**GDP-fucose transporter 1 (Slc35c1), Mus musculus [Q8BLX4]**

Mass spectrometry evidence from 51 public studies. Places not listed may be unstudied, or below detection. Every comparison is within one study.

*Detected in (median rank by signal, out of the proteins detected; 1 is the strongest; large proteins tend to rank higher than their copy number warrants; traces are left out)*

intestinal epithelial cells  rank 680 of 7300 (1 study)
large intestine  rank 1400 of 7300 (1 study)
proximal colon  rank 1600 of 5900 (1 study)
colon epithelium (Mus musculus with Citrobacter rodentium)  rank 1700 of 6300 (1 study)
intestine  rank 2100 of 8000 (1 study)
distal colon  rank 2000 of 6000 (1 study)
colon  rank 1800 of 4400 (8 studies, middle half 1400 to 2500)
colon epithelial cells  rank 2100 of 5800 (4 studies, 960 to 3300)
spinal cord macrophages  rank 2700 of 8400 (1 study)
small intestine  rank 2700 of 6900 (1 study)
small intestine epithelium  rank 2400 of 4900 (1 study)
microglia  rank 3200 of 8500 (2 studies, 2100 to 4300)
gastric epithelial cells  rank 2300 of 4400 (1 study)
pancreatic islets  rank 3300 of 8400 (3 studies, 3000 to 4100)
ileum  rank 2900 of 6100 (1 study)
jejunum  rank 3700 of 7600 (2 studies, 1600 to 5800)
intestinal organoids  rank 3100 of 5300 (2 studies, 3100 to 3200)
IMG microglial cells  rank 3900 of 7800 (2 studies, 3600 to 4200)
Paneth cells (Mus musculus with Salmonella enterica)  rank 3000 of 4600 (1 study)
Paneth cells  rank 3000 of 4600 (1 study)
spleen  rank 4100 of 8200 (2 studies, 3800 to 4300)
γδT17 cells  rank 3600 of 6100 (1 study)
liver  rank 3700 of 5700 (4 studies, 3400 to 4600)
BV-2 cells  rank 4500 of 8100 (1 study)
bone marrow-derived macrophages  rank 4000 of 6200 (3 studies, 3400 to 4500)
Th2 cells  rank 4500 of 7100 (1 study)
hepatocytes  rank 4700 of 7100 (2 studies, 4400 to 4900)
stomach  rank 5000 of 7700 (3 studies, 3000 to 5500)
ML-1 cells  rank 4900 of 7100 (1 study)
bone marrow  rank 5200 of 7600 (2 studies, 4000 to 6300)

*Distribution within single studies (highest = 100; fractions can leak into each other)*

large intestine 100, stomach 35, bone marrow 21, spleen 14

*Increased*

wild-type C. rodentium-attached cells (6 dpi) vs uninfected — EpCAM+ colonic epithelial cells sorted from distal colon of C57BL/6 mice — 1.4-fold (n=3)
CRM12 C. rodentium-attached cells (6 dpi) vs uninfected — EpCAM+ colonic epithelial cells sorted from distal colon of C57BL/6 mice — 1.4-fold (n=3)
day 3 vs day 0 of reprogramming, wild-type — mouse embryonic fibroblasts and early iPSC colonies during reprogramming with Yamanaka factors — quantified only in WT day 3 (n=3)
C26 tumour-bearing cachexia vs PBS control, both vehicle-treated — liver of adult male CD2F1 mice — 1.8-fold (n=4)

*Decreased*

MYCi361 vs untreated, both activated — primary B cells from mouse lymph nodes — 4-fold (n=3)
activated vs naive — primary B cells from mouse lymph nodes — 2.3-fold (n=3)
CD3/CD28 stimulation for 48 h vs not stimulated, Foxk1 knockout — CD8+ T cells from wild-type mice — 1.7-fold (n=4)